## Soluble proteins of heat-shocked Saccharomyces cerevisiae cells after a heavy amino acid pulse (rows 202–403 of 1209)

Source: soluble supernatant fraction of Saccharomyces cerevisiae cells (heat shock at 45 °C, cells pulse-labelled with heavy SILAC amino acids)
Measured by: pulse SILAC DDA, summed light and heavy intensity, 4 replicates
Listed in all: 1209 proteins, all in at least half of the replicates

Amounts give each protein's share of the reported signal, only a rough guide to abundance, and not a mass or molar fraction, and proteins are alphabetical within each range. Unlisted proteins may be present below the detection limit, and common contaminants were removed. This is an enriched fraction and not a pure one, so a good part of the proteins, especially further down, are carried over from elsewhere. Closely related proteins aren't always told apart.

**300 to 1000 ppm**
ABP140 (tRNA(Thr) (cytosine(32)-N(3))-methyltransferase) [Q08641]: known location: cytoplasm and cytoskeleton
ACB1 (Acyl-CoA-binding protein) [P31787]
ACC1 (Acetyl-CoA carboxylase) [Q00955]: known location: cytoplasm and endoplasmic reticulum
ADE1 (Phosphoribosylaminoimidazole-succinocarboxamide synthase) [P27616]
ADE12 (Adenylosuccinate synthetase) [P80210]: known location: cytoplasm
ADE13 (Adenylosuccinate lyase) [Q05911]
ADH3 (Alcohol dehydrogenase 3, mitochondrial) [P07246]: known location: mitochondrion
ADH6 (NADP-dependent alcohol dehydrogenase 6) [Q04894]: known location: cytoplasm and nucleus
AHP1 (Peroxiredoxin AHP1) [P38013]: known location: cytoplasm
ALD5 (Aldehyde dehydrogenase 5, mitochondrial) [P40047]: known location: mitochondrion
ALO1 (D-arabinono-1,4-lactone oxidase) [P54783]: known location: mitochondrion
APE2 (Aminopeptidase 2, mitochondrial) [P32454]: known location: periplasm and cytoplasm
ARA1 (D-arabinose dehydrogenase [NAD(P)+] heavy chain) [P38115]: known location: cytoplasm
ARB1 (ABC transporter ATP-binding protein ARB1) [P40024]: known location: cytoplasm and nucleus
ARG7 (Arginine biosynthesis bifunctional protein ArgJ, mitochondrial) [Q04728]: known location: mitochondrion
ARO2 (Chorismate synthase ARO2) [P28777]
ARO3 (Phospho-2-dehydro-3-deoxyheptonate aldolase, phenylalanine-inhibited) [P14843]
ARO7 (Chorismate mutase) [P32178]: known location: cytoplasm
BFR1 (Nuclear segregation protein BFR1) [P38934]
BNA1 (3-hydroxyanthranilate 3,4-dioxygenase) [P47096]: known location: cytoplasm and nucleus
CAR1 (Arginase) [P00812]
CAR2 (Ornithine aminotransferase) [P07991]: known location: cytoplasm
CBF5 (H/ACA ribonucleoprotein complex subunit CBF5) [P33322]: known location: nucleus and nucleolus
CCP1 (Cytochrome c peroxidase, mitochondrial) [P00431]: known location: mitochondrion
CCT2 (T-complex protein 1 subunit beta) [P39076]: known location: cytoplasm
CCT3 (T-complex protein 1 subunit gamma) [P39077]: known location: cytoplasm
CCT4 (T-complex protein 1 subunit delta) [P39078]: known location: cytoplasm
CCT8 (T-complex protein 1 subunit theta) [P47079]: known location: cytoplasm
CDC33 (Eukaryotic translation initiation factor 4E) [P07260]: known location: cytoplasm and nucleus
CIT1 (Citrate synthase, mitochondrial) [P00890]: known location: mitochondrion
COP1 (Coatomer subunit alpha) [P53622]: known location: cytoplasm and Golgi
CPR3 (Peptidyl-prolyl cis-trans isomerase C, mitochondrial) [P25719]: known location: mitochondrion
CPR6 (Peptidyl-prolyl cis-trans isomerase CPR6) [P53691]: known location: cytoplasm
CRP1 (Cruciform DNA-recognizing protein 1) [P38845]
DAK1 (Dihydroxyacetone kinase 1) [P54838]
DEF1 (RNA polymerase II degradation factor 1) [P35732]: known location: cytoplasm and nucleus
DPM1 (Dolichol-phosphate mannosyltransferase) [P14020]: known location: endoplasmic reticulum
DUG1 (Cys-Gly metallodipeptidase DUG1) [P43616]: known location: cytoplasm and mitochondrion
DYS1 (Deoxyhypusine synthase) [P38791]
EDE1 (EH domain-containing and endocytosis protein 1) [P34216]: known location: cytoplasm
EFB1 (Elongation factor 1-beta) [P32471]
EGD1 (Nascent polypeptide-associated complex subunit beta-1) [Q02642]: known location: cytoplasm and nucleus
ERG10 (Acetyl-CoA acetyltransferase) [P41338]: known location: cytoplasm and cytosol
ERG13 (Hydroxymethylglutaryl-CoA synthase) [P54839]
ERG20 (Farnesyl pyrophosphate synthase) [P08524]
ERG6 (Sterol 24-C-methyltransferase ERG6) [P25087]: known location: microsome and mitochondrion
FAA1 (Long-chain-fatty-acid--CoA ligase 1) [P30624]: known location: lipid droplet and cell membrane
FKS1/GSC2 (1,3-beta-glucan synthase component FKS1) [P38631]: known location: mitochondrion and cell membrane
FRD1 (Fumarate reductase 1) [P32614]: known location: cytoplasm
FRS1 (Phenylalanine--tRNA ligase beta subunit) [P15624]: known location: cytoplasm
FRS2 (Phenylalanine--tRNA ligase alpha subunit) [P15625]: known location: cytoplasm
FUN12 (Eukaryotic translation initiation factor 5B) [P39730]: known location: cytoplasm
GCD11 (Eukaryotic translation initiation factor 2 subunit gamma) [P32481]: known location: cytoplasm and cytosol
GCN1 (eIF-2-alpha kinase activator GCN1) [P33892]: known location: cytoplasm
GCV3 (Glycine cleavage system H protein, mitochondrial) [P39726]: known location: mitochondrion
GDI1 (Rab GDP-dissociation inhibitor) [P39958]: known location: cytoplasm
GET3 (ATPase GET3) [Q12154]: known location: cytoplasm and endoplasmic reticulum
GFA1 (Glutamine--fructose-6-phosphate aminotransferase [isomerizing]) [P14742]
GGC1 (Mitochondrial GTP/GDP carrier protein 1) [P38988]: known location: mitochondrion
GLK1 (Glucokinase-1) [P17709]
GLN4 (Glutamine--tRNA ligase) [P13188]
GPD1 (Glycerol-3-phosphate dehydrogenase [NAD(+)] 1) [Q00055]: known location: cytoplasm and peroxisome
GRX2 (Glutaredoxin-2) [P17695]: known location: cytoplasm and mitochondrion
GSF2 (Glucose-signaling factor 2) [Q04697]: known location: endoplasmic reticulum
GUK1 (Guanylate kinase) [P15454]
GUS1 (Glutamate--tRNA ligase, cytoplasmic) [P46655]: known location: cytoplasm and mitochondrion
HIS1 (ATP phosphoribosyltransferase) [P00498]: known location: cytoplasm
HIS7 (Imidazole glycerol phosphate synthase hisHF) [P33734]
HMF1 (Protein HMF1) [P40037]: known location: cytoplasm and nucleus
HOM3 (Aspartokinase) [P10869]
HSP10 (10 kDa heat shock protein, mitochondrial) [P38910]: known location: mitochondrion
HSP82 (ATP-dependent molecular chaperone HSP82) [P02829]: known location: cytoplasm
HTS1 (Histidine--tRNA ligase, mitochondrial) [P07263]: known location: cytoplasm and mitochondrion
HXK1 (Hexokinase-1) [P04806]
HXT3 (Low-affinity glucose transporter HXT3) [P32466]: known location: membrane
IDH1 (Isocitrate dehydrogenase [NAD] subunit 1, mitochondrial) [P28834]: known location: mitochondrion
IDH2 (Isocitrate dehydrogenase [NAD] subunit 2, mitochondrial) [P28241]: known location: mitochondrion
ILV1 (Threonine dehydratase, mitochondrial) [P00927]: known location: mitochondrion
LAP3 (Cysteine proteinase 1, mitochondrial) [Q01532]: known location: cytoplasm and mitochondrion
LAT1 (Dihydrolipoyllysine-residue acetyltransferase component of pyruvate dehydrogenase complex, mitochondrial) [P12695]: known location: mitochondrion
LIA1 (Deoxyhypusine hydroxylase) [P47120]: known location: cytoplasm and nucleus
LPD1 (Dihydrolipoyl dehydrogenase, mitochondrial) [P09624]: known location: mitochondrion
LYS1 (Saccharopine dehydrogenase [NAD(+), L-lysine-forming]) [P38998]: known location: peroxisome
LYS20 (Homocitrate synthase, cytosolic isozyme) [P48570]: known location: cytoplasm
LYS9 (Saccharopine dehydrogenase [NADP(+), L-glutamate-forming]) [P38999]
MBF1 (Multiprotein-bridging factor 1) [O14467]: known location: cytoplasm and nucleus
MDH1 (Malate dehydrogenase, mitochondrial) [P17505]: known location: mitochondrion
MES1 (Methionine--tRNA ligase, cytoplasmic) [P00958]: known location: cytoplasm
MIR1 (Mitochondrial phosphate carrier protein) [P23641]: known location: mitochondrion
MMF1 (Protein MMF1, mitochondrial) [P40185]: known location: mitochondrion
MVD1 (Diphosphomevalonate decarboxylase) [P32377]
NCL1 (Multisite-specific tRNA:(cytosine-C(5))-methyltransferase) [P38205]: known location: nucleus and nucleolus
NOP56 (Nucleolar protein 56) [Q12460]: known location: nucleus and nucleolus
NPL3 (Serine/arginine (SR)-type shuttling mRNA binding protein NPL3) [Q01560]: known location: cytoplasm and nucleus
PAB1 (Polyadenylate-binding protein, cytoplasmic and nuclear) [P04147]: known location: cytoplasm and nucleus
PDA1 (Pyruvate dehydrogenase E1 component subunit alpha, mitochondrial) [P16387]: known location: mitochondrion
PDB1 (Pyruvate dehydrogenase E1 component subunit beta, mitochondrial) [P32473]: known location: mitochondrion
PDX3 (Pyridoxamine 5'-phosphate oxidase) [P38075]: known location: mitochondrion
PGM1 (Phosphoglucomutase 1) [P33401]: known location: cytoplasm
PHO88 (SRP-independent targeting protein 3) [P38264]: known location: endoplasmic reticulum and mitochondrion
PMI40 (Mannose-6-phosphate isomerase) [P29952]: known location: cytoplasm
PRO2 (Gamma-glutamyl phosphate reductase) [P54885]
PRO3 (Pyrroline-5-carboxylate reductase) [P32263]
PST2 (Protoplast secreted protein 2) [Q12335]: known location: secreted
RIB4 (6,7-dimethyl-8-ribityllumazine synthase) [P50861]: known location: mitochondrion
RLI1 (Translation initiation factor RLI1) [Q03195]: known location: cytoplasm and nucleus
RNR1 (Ribonucleoside-diphosphate reductase large chain 1) [P21524]: known location: cytoplasm
RNR2 (Ribonucleoside-diphosphate reductase small chain 1) [P09938]: known location: nucleus
RPA190 (DNA-directed RNA polymerase I subunit RPA190) [P10964]: known location: nucleus and nucleolus
RPL24B (Large ribosomal subunit protein eL24B) [P24000]: known location: cytoplasm
RPL32 (Large ribosomal subunit protein eL32) [P38061]: known location: cytoplasm
RPL34B/RPL34A (Large ribosomal subunit protein eL34B) [P40525]: known location: cytoplasm
RPL38 (Large ribosomal subunit protein eL38) [P49167]: known location: cytoplasm
RPN1 (26S proteasome regulatory subunit RPN1) [P38764]
RPN10 (26S proteasome regulatory subunit RPN10) [P38886]
RPS1A (Small ribosomal subunit protein eS1A) [P33442]: known location: cytoplasm
RPS29A (Small ribosomal subunit protein uS14A) [P41057]: known location: cytoplasm
RPS31/UBI4 (Ubiquitin-ribosomal protein eS31 fusion protein) [P05759]: known location: cytoplasm and nucleus
RPS7A (Small ribosomal subunit protein eS7A) [P26786]: known location: cytoplasm and nucleus
SAC1 (Phosphatidylinositol-3-phosphatase SAC1) [P32368]: known location: endoplasmic reticulum and Golgi
SAC6 (Fimbrin) [P32599]
SAM1 (S-adenosylmethionine synthase 1) [P10659]
SAM4 (Homocysteine S-methyltransferase 2) [Q08985]: known location: cytoplasm and nucleus
SAR1 (Small COPII coat GTPase SAR1) [P20606]: known location: cytoplasmic vesicle and copii-coated vesicle membrane
SBA1 (Co-chaperone protein SBA1) [P28707]
SBP1 (Single-stranded nucleic acid-binding protein) [P10080]: known location: cytoplasm and nucleus
SCL1 (Proteasome subunit alpha type-1) [P21243]: known location: cytoplasm and nucleus
SCP160 (Protein SCP160) [P06105]: known location: endoplasmic reticulum and nucleus
SCS2 (Vesicle-associated membrane protein-associated protein SCS2) [P40075]: known location: endoplasmic reticulum and nucleus
SEC31 (Protein transport protein SEC31) [P38968]: known location: cytoplasmic vesicle and copii-coated vesicle membrane
SEC4 (Ras-related protein SEC4) [P07560]: known location: cytoplasmic vesicle and secretory vesicle membrane
SEC53 (Phosphomannomutase) [P07283]: known location: cytoplasm
SEC61 (Protein transport protein SEC61) [P32915]: known location: endoplasmic reticulum
SEC63 (Protein translocation protein SEC63) [P14906]: known location: endoplasmic reticulum and nucleus
SGT2 (Small glutamine-rich tetratricopeptide repeat-containing protein 2) [Q12118]: known location: cytoplasm
SHM1 (Serine hydroxymethyltransferase, mitochondrial) [P37292]: known location: mitochondrion
SHP1 (UBX domain-containing protein 1) [P34223]: known location: nucleus and cytoplasm
SIS1 (Protein SIS1) [P25294]: known location: cytoplasm and nucleus
SLY1 (Protein SLY1) [P22213]: known location: cytoplasm and membrane
SNZ1/SNZ2/SNZ3 (Pyridoxal 5'-phosphate synthase subunit SNZ1) [Q03148]
SOL3 (6-phosphogluconolactonase 3) [P38858]: known location: cytoplasm and nucleus
SPE3 (Spermidine synthase SPE3) [Q12074]
SPF1 (Endoplasmic reticulum transmembrane helix translocase) [P39986]: known location: endoplasmic reticulum
SRV2 (Adenylyl cyclase-associated protein) [P17555]: known location: cytoplasm and cytoskeleton
SSA1 (Heat shock protein SSA1) [P10591]: known location: cytoplasm and secreted
SSB1 (Ribosome-associated molecular chaperone SSB1) [P11484]: known location: cytoplasm
SUI1 (Eukaryotic translation initiation factor eIF-1) [P32911]
SUI3 (Eukaryotic translation initiation factor 2 subunit beta) [P09064]: known location: cytoplasm and cytosol
SUP35 (Eukaryotic peptide chain release factor GTP-binding subunit) [P05453]: known location: cytoplasm
TDH1 (Glyceraldehyde-3-phosphate dehydrogenase 1) [P00360]: known location: cytoplasm
TEF4 (Elongation factor 1-gamma 2) [P36008]: known location: cytoplasm
THR1 (Homoserine kinase) [P17423]
THS1 (Threonine--tRNA ligase, cytoplasmic) [P04801]: known location: cytoplasm
TIF11 (Eukaryotic translation initiation factor 1A) [P38912]
TIF4631 (Eukaryotic initiation factor 4F subunit p150) [P39935]: known location: cytoplasm and p-body
TIF6 (Eukaryotic translation initiation factor 6) [Q12522]: known location: cytoplasm and nucleus
TOM40 (Mitochondrial import receptor subunit TOM40) [P23644]: known location: mitochondrion
TRP2 (Anthranilate synthase component 1) [P00899]
TRR1 (Thioredoxin reductase 1) [P29509]: known location: cytoplasm and mitochondrion
TUB1 (Tubulin alpha-1 chain) [P09733]: known location: cytoplasm and cytoskeleton
TUB2 (Tubulin beta chain) [P02557]: known location: cytoplasm and cytoskeleton
TUF1 (Elongation factor Tu, mitochondrial) [P02992]: known location: mitochondrion
UGP1 (UTP--glucose-1-phosphate uridylyltransferase) [P32861]
URA7 (CTP synthase 1) [P28274]
VMA10 (V-type proton ATPase subunit G) [P48836]: known location: vacuole
VMA13 (V-type proton ATPase subunit H) [P41807]: known location: vacuole
VMA5 (V-type proton ATPase subunit C) [P31412]: known location: vacuole
VPH1 (V-type proton ATPase subunit a, vacuolar isoform) [P32563]: known location: vacuole
VPS1 (Vacuolar protein sorting-associated protein 1) [P21576]: known location: cytoplasm and cytoskeleton
VRP1 (Verprolin) [P37370]: known location: cytoplasm and cytoskeleton
WRS1 (Tryptophan--tRNA ligase, cytoplasmic) [Q12109]: known location: cytoplasm
WTM1 (Transcriptional modulator WTM1) [Q12363]: known location: cytoplasm and nucleus
YDJ1 (Mitochondrial protein import protein MAS5) [P25491]: known location: cytoplasm and perinuclear region
YDL124W (NADPH-dependent alpha-keto amide reductase) [Q07551]: known location: cytoplasm and nucleus
YDR418W (RPL12A SGDID:S000000780, Chr V from 53218-52721, Genome Release 64-2-1, reverse complement, Verified ORF, Ribosomal 60S subunit protein L12A)
YER156C (MYG1 protein YER156C) [P40093]
YHB1 (Flavohemoprotein) [P39676]: known location: cytoplasm
YKT6 (Synaptobrevin homolog YKT6) [P36015]: known location: cell membrane
YMR099C (Glucose-6-phosphate 1-epimerase) [Q03161]
YMR226C (NADP-dependent 3-hydroxy acid dehydrogenase) [Q05016]: known location: cytoplasm and nucleus
YNL134C (Uncharacterized protein YNL134C) [P53912]
YNL162W (RPL42A SGDID:S000005106, Chr XIV from 331322-331325,331838-332154, Genome Release 64-2-1, Verified ORF, Ribosomal 60S subunit protein L42A)
YNL208W (Uncharacterized protein YNL208W) [P40159]: known location: mitochondrion
YNL247W (Cysteine--tRNA ligase) [P53852]
YPL225W (Protein PBDC1 homolog) [Q08971]: known location: cytoplasm
YPT1 (GTP-binding protein YPT1) [P01123]: known location: endoplasmic reticulum and Golgi
YPT31 (GTP-binding protein YPT31/YPT8) [P38555]: known location: Golgi
ZWF1 (Glucose-6-phosphate 1-dehydrogenase) [P11412]

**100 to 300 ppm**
ARC1 (tRNA-aminoacylation cofactor ARC1) [P46672]: known location: cytoplasm
GAS1 (1,3-beta-glucanosyltransferase GAS1) [P22146]: known location: cell membrane and secreted
GCS1 (ADP-ribosylation factor GTPase-activating protein GCS1) [P35197]: known location: cytoplasm and mitochondrion
LEU1 (3-isopropylmalate dehydratase) [P07264]
PMT1 (Dolichyl-phosphate-mannose--protein mannosyltransferase 1) [P33775]: known location: endoplasmic reticulum
QCR2 (Cytochrome b-c1 complex subunit 2, mitochondrial) [P07257]: known location: mitochondrion
RHO1 (GTP-binding protein RHO1) [P06780]: known location: cell membrane and endosome membrane
RPN2 (26S proteasome regulatory subunit RPN2) [P32565]
TCB3 (Tricalbin-3) [Q03640]: known location: cell membrane and endoplasmic reticulum
TPS1 (Alpha,alpha-trehalose-phosphate synthase [UDP-forming] 56 kDa subunit) [Q00764]: known location: cytoplasm
TRP3 (Multifunctional tryptophan biosynthesis protein) [P00937]
URA5 (Orotate phosphoribosyltransferase 1) [P13298]
YPR1 (Aldehyde reductase YPR1) [Q12458]: known location: cytoplasm
YRA1 (RNA annealing protein YRA1) [Q12159]: known location: nucleus